== PM20D1 (Peptidase M20 domain containing 1), Macaca mulatta ==

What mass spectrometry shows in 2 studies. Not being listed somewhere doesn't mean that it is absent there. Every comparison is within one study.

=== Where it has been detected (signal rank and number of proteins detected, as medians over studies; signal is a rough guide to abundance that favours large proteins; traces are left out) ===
* seminal plasma — no. 200 of 1600 (1 study)

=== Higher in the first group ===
* albumin-depleted amniotic fluid from pregnant rhesus macaques | gestation day 110 vs day 85 | 2.8x (n=7)
* albumin-depleted amniotic fluid from pregnant rhesus macaques | gestation day 135 vs day 85 | 4.2x (n=7)